== Protein LLP homolog (LLPH), Homo sapiens (entries 1 to 227 of 455) ==

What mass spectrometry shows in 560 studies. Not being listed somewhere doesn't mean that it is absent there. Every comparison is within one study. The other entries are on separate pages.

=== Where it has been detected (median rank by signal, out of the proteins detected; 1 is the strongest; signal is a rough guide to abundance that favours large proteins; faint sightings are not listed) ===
  SK-N-BE(2)-C cells — rank 560 of 4700 (1 study)
  iPSC-derived dopaminergic neurons — rank 1100 of 8800 (1 study)
  colon cancer cells — rank 920 of 6100 (1 study)
  SK-MEL-147 cells — rank 1100 of 8000 (1 study)
  blastocyst — rank 930 of 5800 (1 study)
  SupT1 cells — rank 660 of 2300 (1 study)
  BLM cells — rank 1300 of 7700 (1 study)
  EGI-1 cells — rank 1100 of 5800 (1 study)
  OV231 cells — rank 1300 of 7200 (1 study)
  Flp-In 293 cells — rank 1300 of 7700 (1 study)
  KM12 cells — rank 1200 of 5500 (2 studies, 1000 to 1300)
  A431 cells — rank 1400 of 8000 (2 studies, 1300 to 1600)
  PEO1 cells — rank 1300 of 6300 (1 study)
  H460 cells — rank 900 of 3000 (1 study)
  A375R cells — rank 1300 of 5600 (1 study)
  QBI-293 cells — rank 1500 of 7000 (1 study)
  telencephalic organoids — rank 1400 of 5900 (1 study)
  fibroblasts (Homo sapiens with Human betaherpesvirus 5) — rank 1500 of 6900 (1 study)
  bone marrow mesenchymal progenitor cells — rank 1100 of 3500 (1 study)
  AC16 cells (Homo sapiens with Severe acute respiratory syndrome coronavirus 2) — rank 1300 of 4400 (1 study)
  SK-MEL-2 cells — rank 1600 of 6600 (1 study)
  NT2 cells — rank 1600 of 6100 (2 studies, 570 to 2600)
  PSN1 cells — rank 1900 of 8900 (1 study)
  LS174T cells — rank 1600 of 6000 (1 study)
  aortic smooth muscle cells — rank 1500 of 5300 (1 study)
  HL-60 cells — rank 1500 of 5400 (3 studies, 1200 to 2200)
  hematopoietic stem cells — rank 1200 of 3500 (1 study)
  U-87 MG cells — rank 1800 of 7400 (3 studies, 1300 to 4000)
  OV81.2 cells — rank 1800 of 7200 (1 study)
  SW620 cells — rank 1700 of 6500 (3 studies, 1300 to 3000)
  OCI-AML3 cells — rank 1400 of 4200 (2 studies, 1000 to 1900)
  CD4+ T cells — rank 2000 of 7700 (1 study)
  HEK293 Flp-In cells — rank 2100 of 8400 (1 study)
  VL-17A cells — rank 1800 of 6100 (1 study)
  BE(2)-C cells — rank 1700 of 5400 (2 studies, 1100 to 2200)
  SK-MEL-239 cells — rank 1600 of 4700 (1 study)
  SK-N-SH cells (Homo sapiens with Severe acute respiratory syndrome coronavirus 2) — rank 1600 of 4600 (1 study)
  SK-HEP-1 cells — rank 1400 of 3600 (1 study)
  1321N1 cells — rank 2400 of 11000 (1 study)
  NCI-H1975 cells — rank 2100 of 7900 (1 study)
  Jurkat cells — rank 1900 of 6500 (11 studies, middle half 1400 to 3000)
  SK-MEL-28 cells — rank 2000 of 7000 (2 studies, 1500 to 2400)
  prostate cancer cells — rank 1600 of 4500 (4 studies, 680 to 2800)
  pluripotent stem cells — rank 1800 of 5600 (1 study)
  HFF-1 cells — rank 2100 of 7200 (2 studies, 980 to 3100)
  embryonic stem cells — rank 2000 of 7100 (6 studies, 1600 to 5200)
  RKO cells — rank 1900 of 6100 (6 studies, 1500 to 2900)
  HCT116 cells — rank 1800 of 5600 (28 studies, middle half 1600 to 2200)
  SUM159PT cells — rank 2000 of 6400 (3 studies, 680 to 4000)
  AMO-1 cells — rank 1600 of 3900 (2 studies, 1300 to 1800)
  LPS141 cells — rank 2100 of 6600 (1 study)
  KM12L4a cells — rank 1900 of 5600 (1 study)
  Ramos cells — rank 1900 of 5500 (4 studies, 1400 to 3400)
  HLE-B3 cells — rank 1700 of 4600 (1 study)
  IMR-90 cells — rank 2200 of 7500 (1 study)
  imBMEP-A cells — rank 1500 of 3500 (1 study)
  glioma stem cells — rank 2200 of 7000 (3 studies, 1700 to 3800)
  microglia — rank 2200 of 7200 (1 study)
  HT-1080 cells — rank 1900 of 5000 (5 studies, 1500 to 4700)
  NCI-H23 cells — rank 2100 of 6100 (2 studies, 2000 to 2200)
  monocyte-derived macrophages — rank 2000 of 5800 (3 studies, 1500 to 3400)
  HK-2 cells (Homo sapiens with Severe acute respiratory syndrome coronavirus 2) — rank 1800 of 4300 (1 study)
  MOLM-13 cells — rank 2200 of 6600 (2 studies, 900 to 3600)
  MEG-01 cells — rank 2400 of 7400 (1 study)
  MCF-7 cells — rank 2100 of 5900 (19 studies, middle half 1600 to 3200)
  T-REx-293 cells — rank 2400 of 7100 (2 studies, 1500 to 3200)
  H1688 cells — rank 1300 of 2200 (1 study)
  iPSC-derived cardiomyocytes — rank 2200 of 6000 (3 studies, 1900 to 3300)
  HMC3 cells — rank 2500 of 8100 (2 studies)
  DLD-1 cells — rank 2100 of 5600 (6 studies, 1600 to 4000)
  lymphoma cell lines — rank 2700 of 9100 (1 study)
  SeAx cells — rank 1700 of 3500 (1 study)
  THP-1 cells — rank 2200 of 6100 (8 studies, middle half 1700 to 3000)
  LS180 cells — rank 3000 of 11000 (1 study)
  RC-K8 cells — rank 2500 of 7800 (1 study)
  HepG2 cells — rank 2500 of 7700 (13 studies, middle half 2000 to 3400)
  OMM2.5 cells — rank 1700 of 3400 (1 study)
  BxPC-3 cells — rank 1700 of 3400 (2 studies)
  K562 cells — rank 2300 of 6500 (16 studies, middle half 1700 to 3200)
  BeWo b30 cells — rank 1700 of 3400 (1 study)
  HMy2.C1R cells — rank 2500 of 7700 (1 study)
  induced pluripotent stem cells — rank 2500 of 7700 (9 studies, middle half 1900 to 4600)
  HT-29 cells — rank 2600 of 8300 (4 studies, 1600 to 3900)
  SiHa cells (Homo sapiens with Human papillomavirus type 16) — rank 1800 of 3900 (1 study)
  HUVEC — rank 2700 of 8500 (3 studies, 2400 to 3600)
  Huh7 cells (Homo sapiens with Severe acute respiratory syndrome coronavirus 2) — rank 2300 of 5900 (2 studies, 1700 to 2800)
  MelJuso cells — rank 1700 of 3400 (1 study)
  HEK293 cells — rank 2400 of 6700 (32 studies, middle half 1700 to 3000)
  Calu-3 cells — rank 2600 of 7400 (2 studies, 2300 to 2800)
  HCT-15 cells — rank 2300 of 5900 (2 studies, 2000 to 2500)
  MCF10A cells — rank 2500 of 7200 (5 studies, 1500 to 3300)
  OVCAR-3 cells — rank 2800 of 8700 (2 studies, 1400 to 4200)
  iPSC-derived neurons — rank 2700 of 8000 (3 studies, 1600 to 5600)
  RD cells — rank 2600 of 7700 (2 studies)
  SF188 cells — rank 1600 of 2800 (1 study)
  neural progenitor cells — rank 2600 of 7500 (2 studies, 1800 to 3500)
  MKN cells — rank 1500 of 2200 (1 study)
  spleen — rank 1800 of 3200 (1 study)
  Ewing sarcoma cells — rank 2700 of 7300 (1 study)
  H4 cells — rank 2300 of 5100 (1 study)
  MDA-MB-231 cells — rank 2400 of 5900 (13 studies, middle half 1700 to 3400)
  LNCaP cells — rank 2600 of 6600 (3 studies, 2100 to 3500)
  NCI-H292 cells — rank 2500 of 6000 (1 study)
  HEK293T cells — rank 2400 of 5800 (28 studies, middle half 1700 to 3000)
  SK-N-BE(2) cells — rank 2600 of 6600 (2 studies, 2200 to 3000)
  HEK293T cells (Homo sapiens with Severe acute respiratory syndrome coronavirus 2) — rank 2300 of 5200 (1 study)
  A549 cells — rank 2600 of 6400 (21 studies, middle half 2300 to 3200)
  SW480 cells — rank 2900 of 8200 (4 studies, 1100 to 3900)
  Caki-1 cells — rank 1900 of 3400 (1 study)
  OMM2.3 cells — rank 1900 of 3300 (1 study)
  MIA PaCa-2 cells — rank 2500 of 6100 (8 studies, middle half 2100 to 3100)
  giant cell tumor of bone cells — rank 2700 of 7000 (1 study)
  CuFi-5 cells — rank 2000 of 3700 (1 study)
  A549 cells (Homo sapiens with Influenza A virus) — rank 3000 of 8600 (3 studies, 1800 to 3000)
  OE33 cells — rank 2000 of 3700 (1 study)
  Huh7 cells — rank 2800 of 7300 (10 studies, middle half 1700 to 3400)
  prostate tumor orthograft (Homo sapiens with Mus musculus) — rank 1800 of 3100 (1 study)
  451Lu cells — rank 2100 of 4000 (1 study)
  MV4-11 cells — rank 2700 of 6700 (5 studies, 1600 to 3300)
  A431/CCKBR cells — rank 2000 of 3500 (1 study)
  AC16 cells — rank 2700 of 6500 (2 studies, 2200 to 3100)
  A2780 cells — rank 2900 of 7300 (3 studies, 2600 to 3200)
  NCI-H2030 cells — rank 2500 of 5600 (2 studies, 2400 to 2600)
  HAP1 cells — rank 2800 of 7100 (9 studies, middle half 2300 to 3700)
  293T cells (Homo sapiens with Severe acute respiratory syndrome coronavirus 2) — rank 2900 of 7600 (1 study)
  293T cells — rank 2900 of 7600 (1 study)
  KYSE-270 cells — rank 3100 of 8300 (1 study)
  Ishikawa cells — rank 2100 of 3900 (1 study)
  LM3 cells — rank 2500 of 5300 (1 study)
  hESC-derived organoids — rank 2900 of 7200 (1 study)
  A549 cells (Homo sapiens with Simian adenovirus Y25 with Severe acute respiratory syndrome coronavirus 2) — rank 2700 of 6400 (1 study)
  A549 cells (Homo sapiens with Human adenovirus C serotype 5) — rank 2500 of 5600 (1 study)
  143B cells — rank 2300 of 4500 (1 study)
  HUVEC-CS cells — rank 2600 of 5900 (1 study)
  A375 cells — rank 2700 of 6100 (11 studies, middle half 1800 to 3400)
  valve interstitial cells — rank 3000 of 7600 (1 study)
  HaCaT cells — rank 2900 of 7100 (4 studies, 2300 to 3700)
  T cells — rank 2200 of 4200 (2 studies, 1800 to 2700)
  GP2d cells — rank 2700 of 6200 (1 study)
  BT-474 cells — rank 3100 of 8000 (2 studies, 2400 to 3800)
  DAOY cells — rank 2700 of 5900 (2 studies, 1900 to 3400)
  OCI-AML2 cells — rank 2300 of 4400 (1 study)
  RD cells (Homo sapiens with Enterovirus A71) — rank 1800 of 2600 (1 study)
  pancreatic cancer cells — rank 2800 of 6300 (3 studies, 650 to 3800)
  LP-1 cells — rank 3200 of 8100 (1 study)
  NCI-H660 cells — rank 3400 of 9500 (1 study)
  regulatory T cells — rank 2000 of 3100 (1 study)
  low-grade serous ovarian carcinoma cell lines — rank 2600 of 5500 (1 study)
  brain endothelial cells — rank 3300 of 8500 (1 study)
  BT-549 cells — rank 3100 of 7500 (1 study)
  peripheral blood AML blasts — rank 2600 of 5500 (1 study)
  A549 cells (Homo sapiens with Severe acute respiratory syndrome coronavirus 2) — rank 2400 of 4500 (3 studies, 2000 to 4000)
  Calu-3 cells (Homo sapiens with Severe acute respiratory syndrome coronavirus 2) — rank 3100 of 7400 (3 studies, 2400 to 4900)
  NBL-S cells — rank 2200 of 3900 (1 study)
  osteosarcoma cells — rank 3000 of 7100 (1 study)
  ES-2 cells — rank 2500 of 4800 (1 study)
  T-ALL cells — rank 3100 of 7500 (1 study)
  iPSC-derived cardiomyocyte differentiation culture — rank 2400 of 4400 (1 study)
  iPSC-derived endothelial cells — rank 3000 of 6700 (1 study)
  Kasumi-1 cells — rank 2400 of 4500 (2 studies, 910 to 3900)
  urothelial tumor cells — rank 2200 of 3700 (1 study)
  THP-1 cells (Homo sapiens with Semliki Forest virus) — rank 2600 of 4900 (1 study)
  urothelial tumoroids — rank 2200 of 3800 (1 study)
  memory T cells — rank 2700 of 5500 (1 study)
  trophectoderm-like cells — rank 3400 of 8600 (1 study)
  bone marrow mesenchymal stem cells — rank 3100 of 7100 (1 study)
  MM.1S cells — rank 2700 of 5400 (7 studies, 1700 to 4700)
  N/TERT-1 keratinocytes — rank 3100 of 6900 (1 study)
  SKOV3-IP1 cells — rank 2900 of 6300 (1 study)
  C3A cells — rank 2200 of 3400 (1 study)
  keratinocytes — rank 2600 of 4900 (1 study)
  Huh7 cells (Homo sapiens with MERS coronavirus) — rank 3100 of 6900 (1 study)
  diffuse intrinsic pontine glioma cells — rank 2200 of 3300 (1 study)
  BJ-5ta cells — rank 3000 of 6400 (1 study)
  conventional CD4+ T cells — rank 2100 of 3000 (1 study)
  aortic endothelial cells — rank 3500 of 8600 (1 study)
  RPMI-8226 cells — rank 3000 of 6200 (2 studies, 2800 to 3100)
  ERα-CALUX cells — rank 2600 of 4700 (1 study)
  gastric cancer cell lines — rank 3300 of 7500 (1 study)
  U937 cells — rank 2600 of 4700 (2 studies, 1300 to 3900)
  NT2-D1 cells — rank 2700 of 5000 (1 study)
  RCC4 cells — rank 3000 of 6300 (1 study)
  HaCaT cells (Homo sapiens with Human alphaherpesvirus 1) — rank 2900 of 5800 (1 study)
  kidney endothelial cells — rank 3600 of 8500 (1 study)
  JHOC-5 cells — rank 3200 of 6900 (2 studies, 3100 to 3400)
  JSQ-3 cells — rank 2200 of 3300 (1 study)
  SIG-M5 cells — rank 3000 of 5800 (1 study)
  OPM-2 cells — rank 3500 of 8100 (1 study)
  lung endothelial cells — rank 3600 of 8500 (1 study)
  NLF cells — rank 2300 of 3600 (1 study)
  fibroblasts — rank 3300 of 7000 (4 studies, 2200 to 4600)
  QH cells — rank 2300 of 3500 (1 study)
  SK-N-BE(2) cells (Homo sapiens with Human alphaherpesvirus 3) — rank 2900 of 5600 (1 study)
  PC-3 cells — rank 3300 of 6900 (7 studies, 2000 to 4100)
  NIH:OVCAR-3 cells — rank 2800 of 4900 (1 study)
  naive T cells — rank 2900 of 5400 (1 study)
  MD55A3 cells — rank 3500 of 7700 (1 study)
  cerebral organoids — rank 3300 of 6800 (3 studies, 3100 to 3700)
  PL-21 cells — rank 3000 of 5700 (1 study)
  foreskin fibroblasts — rank 2800 of 4800 (1 study)
  HFF-1 cells (Homo sapiens with Human betaherpesvirus 5) — rank 2900 of 5100 (1 study)
  MOLT-4 cells — rank 3200 of 6100 (1 study)
  bladder cancer cell lines — rank 2800 of 4900 (1 study)
  C-28/I2 cells — rank 2500 of 3800 (1 study)
  Panc-1 cells — rank 3300 of 6600 (5 studies, 1100 to 3800)
  SNU-387 cells — rank 3300 of 6300 (2 studies, 3200 to 3400)
  CD4+CCR6+ T cells — rank 2900 of 5000 (1 study)
  coronary artery endothelial cells — rank 2900 of 4800 (1 study)
  dermal fibroblasts — rank 3400 of 6400 (3 studies, 1700 to 4300)
  Hs 578T cells — rank 3100 of 5500 (1 study)
  Caco-2 cells — rank 2800 of 4500 (3 studies, 1800 to 3400)
  colorectal cancer organoid cells — rank 2900 of 4700 (2 studies, 2100 to 3800)
  U2OS cells — rank 3000 of 5000 (11 studies, middle half 1900 to 3400)
  AGS cells — rank 3100 of 5300 (3 studies, 2700 to 4100)
  SH-SY5Y cells — rank 3700 of 7500 (11 studies, middle half 2300 to 4200)
  H9 embryonic stem cells — rank 2900 of 4600 (1 study)
  glioblastoma cells — rank 3600 of 7200 (1 study)
  liver endothelial cells — rank 4000 of 8400 (1 study)
  neutrophils — rank 3100 of 5000 (1 study)
  Caco-2 cells (Homo sapiens with Severe acute respiratory syndrome coronavirus 2) — rank 3000 of 4900 (3 studies, 2200 to 3300)
  mobilized peripheral blood CD34+ cells — rank 4000 of 8300 (1 study)
  peripheral blood leukemia cells — rank 3300 of 5600 (3 studies, 3000 to 3600)
  Hep3B2.1-7 cells — rank 3600 of 6600 (1 study)
  skin fibroblasts — rank 2900 of 4400 (3 studies, 2100 to 3100)
  ARPE-19 cells — rank 4000 of 8300 (1 study)
  A549-ACE2 cells (Homo sapiens with Severe acute respiratory syndrome coronavirus 2) — rank 3300 of 5700 (2 studies, 3000 to 3700)
  skin organoid epidermis — rank 3700 of 7100 (1 study)